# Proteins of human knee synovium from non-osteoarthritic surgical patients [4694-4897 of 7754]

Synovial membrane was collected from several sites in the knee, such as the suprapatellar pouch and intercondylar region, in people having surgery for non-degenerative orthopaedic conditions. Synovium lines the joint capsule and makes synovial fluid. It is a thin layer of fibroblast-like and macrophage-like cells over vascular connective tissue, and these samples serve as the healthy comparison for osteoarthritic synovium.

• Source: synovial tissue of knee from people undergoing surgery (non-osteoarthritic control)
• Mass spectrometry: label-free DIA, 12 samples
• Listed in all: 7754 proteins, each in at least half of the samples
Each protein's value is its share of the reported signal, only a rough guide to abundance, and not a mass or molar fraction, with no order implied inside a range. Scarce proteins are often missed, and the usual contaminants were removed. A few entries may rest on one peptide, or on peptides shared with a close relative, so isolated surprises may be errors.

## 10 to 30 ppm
• AASDHPPT
• ABCB10
• ABCC1
• ABCF3
• ADAP2
• ADNP
• APOBR
• ARFGEF2
• ARHGEF17
• ARHGEF40
• ATG9A
• ATP9A
• ATPAF1
• ATXN3
• BORCS6
• C2CD2
• C7orf25
• CALCRL
• CAMK1
• CARD9
• CCDC124
• CDS2
• CDV3
• CHKB
• CHUK
• CIAO1
• CLUH
• CMPK2
• CMTR1
• CNTN1
• COCH
• COQ5
• CPNE2
• CRY2
• CTDP1
• CTTNBP2
• DAPK3
• DAXX
• DDHD2
• DDX18
• DDX60
• DGUOK
• DHX8
• DNAJC16
• DNASE1L1
• EARS2
• EBNA1BP2
• EDEM3
• EEPD1
• EHD3
• EIF4E2
• EMC3
• EMC6
• ENPP6
• EPS15L1
• EXOC6
• EXOSC6
• FDX1
• FILIP1L
• FMO1
• FNBP1
• FNTB
• FUT11
• FXR2
• GATAD2A
• GET1
• GFOD1
• GID4
• GIT1
• GK
• GNA12
• GOLGB1
• GTF3C1
• HAPLN3
• HAVCR2
• HECTD1
• HEXD
• HPS3
• HSD11B1
• HSPA13
• HTT
• IGHV1-8
• IGKV2-40/IGKV2D-40
• IGLV5-39
• IRAG1
• ITCH
• ITFG1
• ITGA2
• ITGAL
• JCAD
• KAT7
• KCMF1
• KIAA1217
• KIAA2013
• KMT2A
• LRRK1
• MAFF
• MAP2K3
• MAP2K6
• MBLAC2
• MCM3
• MED4
• MIER1
• MLYCD
• MOSPD2
• MPPE1
• MRPL15
• MRPL24
• MRPL9
• MRPS25
• MRPS35
• MTHFD1L
• MYO9B
• NADSYN1
• NAPG
• NAXD
• NBEA
• NCKIPSD
• NEMF
• NEMP1
• NMRAL1
• NOSTRIN
• NOTCH2
• NUFIP2
• NUP133
• OSGEP
• PALMD
• PAM
• PANX1
• PCDH1
• PHLDB2
• PIBF1
• PLRG1
• PLXNA2
• PLXND1
• PPM1L
• PPP4R3A
• PPWD1
• PREPL
• PRPF3
• PRPF38B
• PRPSAP1
• PTK2
• PWP1
• RAB27B
• RABAC1
• RBKS
• RHOT1
• RIMOC1
• RIOX1
• RMND1
• RPS6KA4
• SDK2
• SEC16A
• SETD3
• SFRP2
• SGK3
• SGPP1
• SGSH
• SH3BP2
• SHBG
• SHOC2
• SIRPA
• SLC20A2
• SLC38A10
• SLC46A1
• SLC66A2
• SLTM
• SMCHD1
• SRRM2
• STK38L
• STS
• STUB1
• SUDS3
• SYNJ1
• TAOK1
• TAOK3
• TCEAL4
• TERF2IP
• THOC6
• TM9SF1
• TMEM208
• TMEM245
• TMTC3
• TP53BP1
• TRAF2
• TRIM2
• TRMT112
• TYK2
• UBE2H
• UEVLD
• UNC119B
• USP15
• USP47
• USP8
• VCPIP1
• VPS54
• VPS8
• WDR54
• WIPF1
• XRCC4
• YY1
• ZFYVE16
• ZMYND8